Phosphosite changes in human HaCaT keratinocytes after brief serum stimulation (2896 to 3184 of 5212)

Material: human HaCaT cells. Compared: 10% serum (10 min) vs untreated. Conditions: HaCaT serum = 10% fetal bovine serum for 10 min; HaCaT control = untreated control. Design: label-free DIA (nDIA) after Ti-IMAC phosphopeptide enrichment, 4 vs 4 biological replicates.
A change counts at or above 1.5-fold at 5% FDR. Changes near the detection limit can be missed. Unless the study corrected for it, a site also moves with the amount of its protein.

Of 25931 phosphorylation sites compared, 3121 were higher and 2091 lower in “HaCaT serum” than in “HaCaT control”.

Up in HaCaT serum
Symbol	Residue	Protein id	Description	Fold change	Replicates agreeing
HSPB1	S15	P04792	Heat shock protein beta-1	4.8x	4/4
SUGP2	S315	Q8IX01	SURP and G-patch domain-containing protein 2	4.8x	4/4
MSL2	S566	Q9HCI7	E3 ubiquitin-protein ligase MSL2	4.8x	4/4
NDRG3	S331	Q9UGV2	Protein NDRG3	4.8x	4/4
TASOR	Y974	Q9UK61	Protein TASOR	4.8x	4/4
DDIT4	S18	Q9NX09	DNA damage-inducible transcript 4 protein	4.8x	4/4
MAP7D3	S524	Q8IWC1	MAP7 domain-containing protein 3	4.8x	4/4
EIF4B	S518	P23588	Eukaryotic translation initiation factor 4B	4.8x	4/4
RIF1	S1422	Q5UIP0	Telomere-associated protein RIF1	4.8x	4/4
GPAT3	S68	Q53EU6	Glycerol-3-phosphate acyltransferase 3	4.8x	4/4
RPS6	S236	P62753	Small ribosomal subunit protein eS6	4.8x	4/4
PNN	S66	Q9H307	Pinin	4.8x	4/4
AHNAK2	S4785	Q8IVF2	Protein AHNAK2	4.8x	4/4
SPECC1L	S868	Q69YQ0	Cytospin-A	4.8x	4/4
LPIN1	S162	Q14693	Phosphatidate phosphatase LPIN1	4.7x	4/4
BOD1L1	S1077	Q8NFC6	Biorientation of chromosomes in cell division protein 1-like 1	4.7x	4/4
NHSL3	S339	Q9P206	NHS-like protein 3	4.7x	4/4
TLN1	S1225	Q9Y490	Talin-1	4.7x	4/4
PHLPP2	S1244	Q6ZVD8	PH domain leucine-rich repeat-containing protein phosphatase 2	4.7x	4/4
GAB1	S551	Q13480	GRB2-associated-binding protein 1	4.7x	4/4
SART1	S448	O43290	U4/U6.U5 tri-snRNP-associated protein 1	4.7x	4/4
PLEKHG3	S1040	A1L390	Pleckstrin homology domain-containing family G member 3	4.7x	4/4
RHBDF1	T180	Q96CC6	Inactive rhomboid protein 1	4.7x	4/4
CCDC6	S46	Q16204	Coiled-coil domain-containing protein 6	4.7x	4/4
ITPR3	S916	Q14573	Inositol 1,4,5-trisphosphate-gated calcium channel ITPR3	4.7x	4/4
DHX15	T65	O43143	ATP-dependent RNA helicase DHX15	4.7x	4/4
KMT2D	T3197	O14686	Histone-lysine N-methyltransferase 2D	4.7x	4/4
SAMD4B	S607	Q5PRF9	Protein Smaug homolog 2	4.7x	4/4
RIF1	S1542	Q5UIP0	Telomere-associated protein RIF1	4.7x	4/4
RIF1	S1157	Q5UIP0	Telomere-associated protein RIF1	4.7x	4/4
ID2	S14	Q02363	DNA-binding protein inhibitor ID-2	4.7x	4/4
EPRS1	S747	P07814	Bifunctional glutamate/proline--tRNA ligase	4.7x	4/4
LAD1	S440	O00515	Ladinin-1	4.7x	4/4
CAPRIN2	S660	Q6IMN6	Caprin-2	4.7x	4/4
EGFR	T693	P00533	Epidermal growth factor receptor	4.6x	4/4
LARP4B	S568	Q92615	La-related protein 4B	4.6x	4/4
RSF1	S1245	Q96T23	Remodeling and spacing factor 1	4.6x	4/4
AHCTF1	S1232	Q8WYP5	Protein ELYS	4.6x	4/4
RPS6	S240	P62753	Small ribosomal subunit protein eS6	4.6x	4/4
BAHD1	S8	Q8TBE0	Bromo adjacent homology domain-containing 1 protein	4.6x	4/4
RIF1	S1926	Q5UIP0	Telomere-associated protein RIF1	4.6x	4/4
MARK1	S423	Q9P0L2	Serine/threonine-protein kinase MARK1	4.6x	4/4
LIMCH1	S875	Q9UPQ0	LIM and calponin homology domains-containing protein 1	4.6x	4/4
RBM34	S14	P42696	RNA-binding protein 34	4.6x	4/4
RAPGEF1	S335	Q13905	Rap guanine nucleotide exchange factor 1	4.6x	4/4
UBQLN4	S295	Q9NRR5	Ubiquilin-4	4.6x	4/4
RAPGEF5	T207	Q92565	Rap guanine nucleotide exchange factor 5	4.6x	4/4
WAC	S351	Q9BTA9	WW domain-containing adapter protein with coiled-coil	4.6x	4/4
ARFGAP2	S334	Q8N6H7	ADP-ribosylation factor GTPase-activating protein 2	4.6x	4/4
NHSL3	S612	Q9P206	NHS-like protein 3	4.6x	4/4
MAP7D1	S232	Q3KQU3	MAP7 domain-containing protein 1	4.6x	4/4
ERCC5	S307	P28715	DNA excision repair protein ERCC-5	4.6x	4/4
PFKFB3	S22	Q16875	6-phosphofructo-2-kinase/fructose-2,6-bisphosphatase 3	4.6x	4/4
SRFBP1	S367	Q8NEF9	Serum response factor-binding protein 1	4.6x	4/4
ABI2	S242	Q9NYB9	Abl interactor 2	4.6x	4/4
TRAK1	S200	Q9UPV9	Trafficking kinesin-binding protein 1	4.6x	4/4
SETD1B	T276	Q9UPS6	Histone-lysine N-methyltransferase SETD1B	4.6x	4/4
CDH3	S359	P22223	Cadherin-3	4.6x	4/4
BCAR1	Y327	P56945	Breast cancer anti-estrogen resistance protein 1	4.6x	4/4
INAVA	S246	Q3KP66	Innate immunity activator protein	4.6x	4/4
CGN	T34	Q9P2M7	Cingulin	4.6x	4/4
R3HDM1	T974	Q15032	R3H domain-containing protein 1	4.6x	4/4
CBLL1	S278	Q75N03	E3 ubiquitin-protein ligase Hakai	4.6x	4/4
AHNAK	T3716	Q09666	Neuroblast differentiation-associated protein AHNAK	4.6x	4/4
PARP4	S1186	Q9UKK3	Protein mono-ADP-ribosyltransferase PARP4	4.6x	4/4
RREB1	S175	Q92766	Ras-responsive element-binding protein 1	4.6x	4/4
SHROOM3	S540	Q8TF72	Protein Shroom3	4.6x	4/4
IRAK4	S157	Q9NWZ3	Interleukin-1 receptor-associated kinase 4	4.5x	4/4
GPATCH8	S1107	Q9UKJ3	G patch domain-containing protein 8	4.5x	4/4
CENPE	S2651	Q02224	Centromere-associated protein E	4.5x	4/4
STK4	S438	Q13043	Serine/threonine-protein kinase 4	4.5x	4/4
ACIN1	S990	Q9UKV3	Apoptotic chromatin condensation inducer in the nucleus	4.5x	4/4
TOR4A	S97	Q9NXH8	Torsin-4A	4.5x	4/4
ETV3	S139	P41162	ETS translocation variant 3	4.5x	4/4
KIF21A	S853	Q7Z4S6	Kinesin-like protein KIF21A	4.5x	4/4
AHNAK	S5542	Q09666	Neuroblast differentiation-associated protein AHNAK	4.5x	4/4
XPC	S61	Q01831	DNA repair protein complementing XP-C cells	4.5x	4/4
LAD1	S64	O00515	Ladinin-1	4.5x	4/4
KIF1B	S1641	O60333	Kinesin-like protein KIF1B	4.5x	4/4
PKP2	S307	Q99959	Plakophilin-2	4.5x	4/4
TTC3	S1009	P53804	E3 ubiquitin-protein ligase TTC3	4.5x	4/4
PHLDB2	S468	Q86SQ0	Pleckstrin homology-like domain family B member 2	4.5x	4/4
RFX5	S605	P48382	DNA-binding protein RFX5	4.5x	4/4
NEDD4L	S342	Q96PU5	E3 ubiquitin-protein ligase NEDD4-like	4.5x	4/4
PHACTR4	S427	Q8IZ21	Phosphatase and actin regulator 4	4.5x	4/4
TSC2	S1371	P49815	Tuberin	4.5x	4/4
GTF2I	S103	P78347	General transcription factor II-I	4.5x	4/4
PCNT	S1241	O95613	Pericentrin	4.5x	4/4
UBR4	S362	Q5T4S7	E3 ubiquitin-protein ligase UBR4	4.5x	4/4
PLEKHF2	S16	Q9H8W4	Pleckstrin homology domain-containing family F member 2	4.5x	4/4
ARHGEF11	S245	O15085	Rho guanine nucleotide exchange factor 11	4.5x	4/4
OPTN	S526	Q96CV9	Optineurin	4.5x	4/4
ARHGEF11	S556	O15085	Rho guanine nucleotide exchange factor 11	4.4x	4/4
DICER1	S1460	Q9UPY3	Endoribonuclease Dicer	4.4x	4/4
MTDH	S298	Q86UE4	Protein LYRIC	4.4x	4/4
ATR	S435	Q13535	Serine/threonine-protein kinase ATR	4.4x	4/4
BPTF	S1310	Q12830	Nucleosome-remodeling factor subunit BPTF	4.4x	4/4
EIF4EBP2	T70	Q13542	Eukaryotic translation initiation factor 4E-binding protein 2	4.4x	4/4
KDM3B	S779	Q7LBC6	Lysine-specific demethylase 3B	4.4x	4/4
FLNB	S2107	O75369	Filamin-B	4.4x	4/4
DUOX1	S1008	Q9NRD9	Dual oxidase 1	4.4x	4/4
KIAA1671	T1179	Q9BY89	Uncharacterized protein KIAA1671	4.4x	4/4
PTPN14	S839	Q15678	Tyrosine-protein phosphatase non-receptor type 14	4.4x	4/4
ACIN1	S295	Q9UKV3	Apoptotic chromatin condensation inducer in the nucleus	4.4x	4/4
MIA2	S1204	Q96PC5	Melanoma inhibitory activity protein 2	4.4x	4/4
FKBP15	S1024	Q5T1M5	FK506-binding protein 15	4.4x	4/4
PJA1	S265	Q8NG27	E3 ubiquitin-protein ligase Praja-1	4.4x	4/4
WDR33	T907	Q9C0J8	pre-mRNA 3' end processing protein WDR33	4.4x	4/4
PTDSS2	S24	Q9BVG9	Phosphatidylserine synthase 2	4.4x	4/4
DNAJC9	S109	Q8WXX5	DnaJ homolog subfamily C member 9	4.4x	4/4
CRYBG3	S177	Q68DQ2	Very large A-kinase anchor protein	4.4x	4/4
NCOA7	S441	Q8NI08	Nuclear receptor coactivator 7	4.4x	4/4
PIP4P1	S162	Q86T03	Type 1 phosphatidylinositol 4,5-bisphosphate 4-phosphatase	4.4x	4/4
OCLN	S358	Q16625	Occludin	4.3x	4/4
FKBP15	S295	Q5T1M5	FK506-binding protein 15	4.3x	4/4
STMN1	S25	P16949	Stathmin	4.3x	4/4
UBAP1	S146	Q9NZ09	Ubiquitin-associated protein 1	4.3x	4/4
UBE4B	S1265	O95155	Ubiquitin conjugation factor E4 B	4.3x	4/4
PFKFB3	S461	Q16875	6-phosphofructo-2-kinase/fructose-2,6-bisphosphatase 3	4.3x	4/4
URI1	S372	O94763	Unconventional prefoldin RPB5 interactor 1	4.3x	4/4
UBXN1	S132	Q04323	UBX domain-containing protein 1	4.3x	4/4
ASXL2	S571	Q76L83	Putative Polycomb group protein ASXL2	4.3x	4/4
WASL	Y175	O00401	Actin nucleation-promoting factor WASL	4.3x	4/4
INO80B	S9	Q9C086	INO80 complex subunit B	4.3x	4/4
SUN2	S12	Q9UH99	SUN domain-containing protein 2	4.3x	4/4
SPEN	S1252	Q96T58	Msx2-interacting protein	4.3x	4/4
TMF1	S77	P82094	TATA element modulatory factor	4.3x	4/4
TOM1	S160	O60784	Target of Myb1 membrane trafficking protein	4.3x	4/4
CLSPN	S954	Q9HAW4	Claspin	4.3x	4/4
BTF3	S173	P20290	Transcription factor BTF3	4.3x	4/4
AFAP1L2	S484	Q8N4X5	Actin filament-associated protein 1-like 2	4.3x	4/4
PDZD2	S543	O15018	PDZ domain-containing protein 2	4.3x	4/4
PROSER2	S27	Q86WR7	Proline and serine-rich protein 2	4.3x	4/4
ATXN1L	S284	P0C7T5	Ataxin-1-like	4.3x	4/4
CARD11	S448	Q9BXL7	Caspase recruitment domain-containing protein 11	4.3x	4/4
KANK1	S186	Q14678	KN motif and ankyrin repeat domain-containing protein 1	4.3x	4/4
STK10	S514	O94804	Serine/threonine-protein kinase 10	4.3x	4/4
ZNF395	S449	Q9H8N7	Zinc finger protein 395	4.3x	4/4
KGD4	S90	P82909	Alpha-ketoglutarate dehydrogenase component 4	4.2x	4/4
NBEAL2	T1867	Q6ZNJ1	Neurobeachin-like protein 2	4.2x	4/4
RAB11FIP4	S527	Q86YS3	Rab11 family-interacting protein 4	4.2x	4/4
HSPB1	S82	P04792	Heat shock protein beta-1	4.2x	4/4
PARG	S302	Q86W56	Poly(ADP-ribose) glycohydrolase	4.2x	4/4
ATRX	S1980	P46100	Transcriptional regulator ATRX	4.2x	4/4

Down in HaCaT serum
Gene	Site	Protein id	Description	Fold change	Replicates agreeing
ABL2	S620	P42684	Tyrosine-protein kinase ABL2	2.3x	4/4
PCDHGC3	S780	Q9UN70	Protocadherin gamma-C3	2.3x	4/4
KIAA1671	S128	Q9BY89	Uncharacterized protein KIAA1671	2.3x	4/4
MYO1C	Y648	O00159	Unconventional myosin-Ic	2.3x	4/4
SRSF2	S212	Q01130	Serine/arginine-rich splicing factor 2	2.3x	4/4
NCF2	T233	P19878	Neutrophil cytosol factor 2	2.3x	4/4
AJUBA	S175	Q96IF1	LIM domain-containing protein ajuba	2.3x	4/4
STK10	S454	O94804	Serine/threonine-protein kinase 10	2.3x	4/4
STK10	S450	O94804	Serine/threonine-protein kinase 10	2.3x	4/4
CEP170B	S1574	Q9Y4F5	Centrosomal protein of 170 kDa protein B	2.3x	4/4
CAMSAP1	S575	Q5T5Y3	Calmodulin-regulated spectrin-associated protein 1	2.3x	4/4
FAM83G	S610	A6ND36	Protein FAM83G	2.3x	4/4
KAZN	T333	Q674X7	Kazrin	2.3x	4/4
ALDOA	S272	P04075	Fructose-bisphosphate aldolase A	2.3x	4/4
NUFIP2	S608	Q7Z417	FMR1-interacting protein NUFIP2	2.3x	4/4
DNMT1	S154	P26358	DNA (cytosine-5)-methyltransferase 1	2.3x	4/4
ERBB2	S1054	P04626	Receptor tyrosine-protein kinase erbB-2	2.3x	4/4
PLEKHG1	S497	Q9ULL1	Pleckstrin homology domain-containing family G member 1	2.3x	4/4
PKP3	S115	Q9Y446	Plakophilin-3	2.3x	4/4
ERBIN	S1310	Q96RT1	Erbin	2.3x	4/4
CTTN	T323	Q14247	Src substrate cortactin	2.3x	4/4
MINK1	T565	Q8N4C8	Misshapen-like kinase 1	2.3x	4/4
COBL	S347	O75128	Protein cordon-bleu	2.3x	4/4
STEAP3	S20	Q658P3	Metalloreductase STEAP3	2.3x	4/4
KHNYN	S353 and/or S359	O15037	Protein KHNYN	2.3x	4/4
TJAP1	S531	Q5JTD0	Tight junction-associated protein 1	2.3x	4/4
LLGL2	S1000	Q6P1M3	LLGL scribble cell polarity complex component 2	2.3x	4/4
OFD1	S762	O75665	Centriole and centriolar satellite protein OFD1	2.3x	4/4
ICE1	S255	Q9Y2F5	Little elongation complex subunit 1	2.3x	4/4
CD2AP	S458	Q9Y5K6	CD2-associated protein	2.3x	4/4
MACC1	S74	Q6ZN28	Metastasis-associated in colon cancer protein 1	2.3x	4/4
TOR1AIP1	S135	Q5JTV8	Torsin-1A-interacting protein 1	2.3x	4/4
LARP1	S327	Q6PKG0	La-related protein 1	2.3x	4/4
ARHGEF40	S986	Q8TER5	Rho guanine nucleotide exchange factor 40	2.3x	4/4
COL17A1	S62	Q9UMD9	Collagen alpha-1(XVII) chain	2.3x	4/4
SPECC1	S863	Q5M775	Cytospin-B	2.3x	4/4
NOTCH2	S2115	Q04721	Neurogenic locus notch homolog protein 2	2.3x	4/4
TSSC4	S146	Q9Y5U2	U5 small nuclear ribonucleoprotein TSSC4	2.3x	4/4
SLAIN2	S48	Q9P270	SLAIN motif-containing protein 2	2.3x	4/4
WAC	Y95	Q9BTA9	WW domain-containing adapter protein with coiled-coil	2.3x	4/4
YTHDC2	S23	Q9H6S0	3'-5' RNA helicase YTHDC2	2.3x	4/4
NHSL3	S504	Q9P206	NHS-like protein 3	2.3x	4/4
ADCY3	S525	O60266	Adenylate cyclase type 3	2.3x	4/4
ARHGDIA	S47	P52565	Rho GDP-dissociation inhibitor 1	2.3x	4/4
TNKS1BP1	S437	Q9C0C2	182 kDa tankyrase-1-binding protein	2.3x	4/4
ITCH	S240	Q96J02	E3 ubiquitin-protein ligase Itchy homolog	2.3x	4/4
AHNAK2	S2327	Q8IVF2	Protein AHNAK2	2.3x	4/4
PHACTR2	S237	O75167	Phosphatase and actin regulator 2	2.3x	4/4
LPP	S151	Q93052	Lipoma-preferred partner	2.3x	4/4
DDX3X	S90	O00571	ATP-dependent RNA helicase DDX3X	2.3x	4/4
HPS5	S534	Q9UPZ3	BLOC-2 complex member HPS5	2.3x	4/4
DOCK7	S30	Q96N67	Dedicator of cytokinesis protein 7	2.3x	4/4
HOMEZ	S351	Q8IX15	Homeobox and leucine zipper protein Homez	2.3x	4/4
PHB2	S151	Q99623	Prohibitin-2	2.3x	4/4
PRRC2B	S1843	Q5JSZ5	Protein PRRC2B	2.3x	4/4
HIPK1	S872	Q86Z02	Homeodomain-interacting protein kinase 1	2.2x	4/4
CIAPIN1	S305	Q6FI81	Anamorsin	2.2x	4/4
SOS1	S1167	Q07889	Son of sevenless homolog 1	2.2x	4/4
EIF4G2	T508	P78344	Eukaryotic translation initiation factor 4 gamma 2	2.2x	4/4
ABHD17C	Y208	Q6PCB6	Alpha/beta hydrolase domain-containing protein 17C	2.2x	4/4
MEX3C	T541	Q5U5Q3	RNA-binding E3 ubiquitin-protein ligase MEX3C	2.2x	4/4
SEPTIN9	S203	Q9UHD8	Septin-9	2.2x	4/4
SVIL	S1120	O95425	Supervillin	2.2x	4/4
KIF13A	S1454	Q9H1H9	Kinesin-like protein KIF13A	2.2x	4/4
MAP2	S1782	P11137	Microtubule-associated protein 2	2.2x	4/4
CSNK1E	S389	P49674	Casein kinase I isoform epsilon	2.2x	4/4
TNRC6B	S1816	Q9UPQ9	Trinucleotide repeat-containing gene 6B protein	2.2x	4/4
SNX11	S194	Q9Y5W9	Sorting nexin-11	2.2x	4/4
NEDD4L	S479	Q96PU5	E3 ubiquitin-protein ligase NEDD4-like	2.2x	4/4
LAD1	S272	O00515	Ladinin-1	2.2x	4/4
FAM83B	T439	Q5T0W9	Protein FAM83B	2.2x	4/4
PKMYT1	S469	Q99640	Membrane-associated tyrosine- and threonine-specific cdc2-inhibitory kinase	2.2x	4/4
PHLDB1	S381	Q86UU1	Pleckstrin homology-like domain family B member 1	2.2x	4/4
FNBP1L	S501	Q5T0N5	Formin-binding protein 1-like	2.2x	4/4
XPO6	S224	Q96QU8	Exportin-6	2.2x	4/4
MAPKAP1	S185	Q9BPZ7	Target of rapamycin complex 2 subunit MAPKAP1	2.2x	4/4
CSPP1	S966	Q1MSJ5	Centrosome and spindle pole-associated protein 1	2.2x	4/4
JCAD	S696	Q9P266	Junctional cadherin 5-associated protein	2.2x	4/4
VAPB	T150	O95292	Vesicle-associated membrane protein-associated protein B/C	2.2x	4/4
PANK1	S215	Q8TE04	Pantothenate kinase 1	2.2x	4/4
JMJD1C	S1228	Q15652	Probable JmjC domain-containing histone demethylation protein 2C	2.2x	4/4
ANK3	S4229	Q12955	Ankyrin-3	2.2x	4/4
HIVEP1	S571	P15822	Zinc finger protein 40	2.2x	4/4
PIKFYVE	S1544	Q9Y2I7	1-phosphatidylinositol 3-phosphate 5-kinase	2.2x	4/4
NCL	S563	P19338	Nucleolin	2.2x	4/4
C1orf226	S223	A1L170	Uncharacterized protein C1orf226	2.2x	4/4
CRTC3	S62	Q6UUV7	CREB-regulated transcription coactivator 3	2.2x	4/4
USP43	S1065	Q70EL4	Ubiquitin carboxyl-terminal hydrolase 43	2.2x	4/4
CYFIP1	T1068	Q7L576	Cytoplasmic FMR1-interacting protein 1	2.2x	4/4
CC2D1B	S528	Q5T0F9	Coiled-coil and C2 domain-containing protein 1B	2.2x	4/4
KLF3	S108	P57682	Krueppel-like factor 3	2.2x	4/4
PRRC2B	S1185	Q5JSZ5	Protein PRRC2B	2.2x	4/4
CARMIL1	S1315	Q5VZK9	F-actin-uncapping protein LRRC16A	2.2x	4/4
ARHGAP23	S517	Q9P227	Rho GTPase-activating protein 23	2.2x	4/4
CLASRP	S454	Q8N2M8	CLK4-associating serine/arginine rich protein	2.2x	4/4
HABP4	S7	Q5JVS0	Intracellular hyaluronan-binding protein 4	2.2x	4/4
RASAL2	S736	Q9UJF2	Ras GTPase-activating protein nGAP	2.2x	4/4
TJP3	S331	O95049	Tight junction protein ZO-3	2.2x	4/4
TICRR	S838	Q7Z2Z1	Treslin	2.2x	4/4
MAP3K3	S340	Q99759	Mitogen-activated protein kinase kinase kinase 3	2.2x	4/4
MAST2	S900	Q6P0Q8	Microtubule-associated serine/threonine-protein kinase 2	2.2x	4/4
GAS2L1	S394	Q99501	GAS2-like protein 1	2.2x	4/4
ZNF800	S426	Q2TB10	Zinc finger protein 800	2.2x	4/4
SPTBN1	T2320	Q01082	Spectrin beta chain, non-erythrocytic 1	2.2x	4/4
WWP2	S211	O00308	NEDD4-like E3 ubiquitin-protein ligase WWP2	2.2x	4/4
MSX2	S123	P35548	Homeobox protein MSX-2	2.2x	4/4
PPP1R13L	S292	Q8WUF5	RelA-associated inhibitor	2.2x	4/4
PLD2	S146	O14939	Phospholipase D2	2.2x	4/4
POLA1	S190	P09884	DNA polymerase alpha catalytic subunit	2.2x	4/4
PLCB3	S916	Q01970	1-phosphatidylinositol 4,5-bisphosphate phosphodiesterase beta-3	2.2x	4/4
ARHGEF17	S383	Q96PE2	Rho guanine nucleotide exchange factor 17	2.2x	4/4
CSNK1D	S382	P48730	Casein kinase I isoform delta	2.2x	4/4
TRPM7	S1527	Q96QT4	Transient receptor potential cation channel subfamily M member 7	2.2x	4/4
EIF5B	T301	O60841	Eukaryotic translation initiation factor 5B	2.1x	4/4
BAIAP2L1	T248	Q9UHR4	BAR/IMD domain-containing adapter protein 2-like 1	2.1x	4/4
KRT18	S30	P05783	Keratin, type I cytoskeletal 18	2.1x	4/4
FBF1	S403	Q8TES7	Fas-binding factor 1	2.1x	4/4
AFDN	S1501	P55196	Afadin	2.1x	4/4
MARK3	S601	P27448	MAP/microtubule affinity-regulating kinase 3	2.1x	4/4
EIF3A	S1188	Q14152	Eukaryotic translation initiation factor 3 subunit A	2.1x	4/4
TSC22D4	S190	Q9Y3Q8	TSC22 domain family protein 4	2.1x	4/4
PLEKHA7	S867	Q6IQ23	Pleckstrin homology domain-containing family A member 7	2.1x	4/4
RECQL5	S774	O94762	ATP-dependent DNA helicase Q5	2.1x	4/4
TRAFD1	S491	O14545	TRAF-type zinc finger domain-containing protein 1	2.1x	4/4
MICALL1	S471	Q8N3F8	MICAL-like protein 1	2.1x	4/4
PAK6	S179	Q9NQU5	Serine/threonine-protein kinase PAK 6	2.1x	4/4
MROH6	S700	A6NGR9	Maestro heat-like repeat-containing protein family member 6	2.1x	4/4
ARAP3	S298	Q8WWN8	Arf-GAP with Rho-GAP domain, ANK repeat and PH domain-containing protein 3	2.1x	4/4
CLIP2	T177	Q9UDT6	CAP-Gly domain-containing linker protein 2	2.1x	4/4
ARHGAP21	S1514	Q5T5U3	Rho GTPase-activating protein 21	2.1x	4/4
ITGB4	S1485	P16144	Integrin beta-4	2.1x	4/4
EPB41L1	T550	Q9H4G0	Band 4.1-like protein 1	2.1x	4/4
PKP4	S221	Q99569	Plakophilin-4	2.1x	4/4
PACS1	S411	Q6VY07	Phosphofurin acidic cluster sorting protein 1	2.1x	4/4
AAK1	T389	Q2M2I8	AP2-associated protein kinase 1	2.1x	4/4
HECTD1	S1567	Q9ULT8	E3 ubiquitin-protein ligase HECTD1	2.1x	4/4
DLG5	S932	Q8TDM6	Disks large homolog 5	2.1x	4/4
SPDL1	S515	Q96EA4	Protein Spindly	2.1x	4/4
FAM110C	S99	Q1W6H9	Protein FAM110C	2.1x	4/4
TRPM7	S1446	Q96QT4	Transient receptor potential cation channel subfamily M member 7	2.1x	4/4
KIAA1217	S505	Q5T5P2	Sickle tail protein homolog	2.1x	4/4
FAM83H	S867	Q6ZRV2	Protein FAM83H	2.1x	4/4
MAF1	S68	Q9H063	Repressor of RNA polymerase III transcription MAF1 homolog	2.1x	4/4
FAM110A	S78	Q9BQ89	Protein FAM110A	2.1x	4/4
SRSF2	S191	Q01130	Serine/arginine-rich splicing factor 2	2.1x	4/4